== TGGT1_225930 – Triosephosphate isomerase, Toxoplasma gondii ==

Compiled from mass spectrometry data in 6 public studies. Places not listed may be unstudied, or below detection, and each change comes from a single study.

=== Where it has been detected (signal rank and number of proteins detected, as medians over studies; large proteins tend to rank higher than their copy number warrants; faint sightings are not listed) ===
- tachyzoites  no. 240 of 4400 (3 studies, 160 to 300)
- cultured cells  no. 240 of 2600 (1 study)

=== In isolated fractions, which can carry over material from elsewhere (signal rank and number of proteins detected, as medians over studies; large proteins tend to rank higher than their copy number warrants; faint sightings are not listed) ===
- tachyzoites, vesicle-depleted supernatant  no. 46 of 510 (1 study)

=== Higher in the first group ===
- Toxoplasma gondii infection vs uninfected [cultured human cells]: quantified only in infected (n=6)